Title: Vibrio cholerae VC_A0728 AAA_15 domain-containing protein

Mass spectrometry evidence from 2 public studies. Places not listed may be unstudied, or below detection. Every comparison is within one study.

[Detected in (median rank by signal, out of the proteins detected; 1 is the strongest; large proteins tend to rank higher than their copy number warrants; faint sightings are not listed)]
  cultured cells [rank 760 of 2200 (1 study)]

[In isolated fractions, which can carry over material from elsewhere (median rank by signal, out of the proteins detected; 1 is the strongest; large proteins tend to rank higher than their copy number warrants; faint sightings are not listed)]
  cultured cells, membranes [rank 440 of 1700 (1 study)]

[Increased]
  rpoN knockout vs wild type [Vibrio cholerae cells]: 1.6× (n=4)
  luxO knockout vs wild type [Vibrio cholerae cells]: 1.4× (n=4)